Title: Glycine max LOC100818383 Fructose-bisphosphate aldolase

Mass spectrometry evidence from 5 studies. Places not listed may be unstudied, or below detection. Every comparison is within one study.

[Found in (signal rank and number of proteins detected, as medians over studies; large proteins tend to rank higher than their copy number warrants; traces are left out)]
* seed	#110 of 3500 (1 study)
* leaf (Glycine max with Tetranychus urticae)	#86 of 840 (1 study)
* leaf	#140 of 1800 (3 studies, 68 to 640)
* miso (microbial community with Glycine max)	#480 of 1200 (1 study)
* tofu	#540 of 1300 (1 study)
* tempeh (microbial community with Glycine max)	#520 of 1100 (1 study)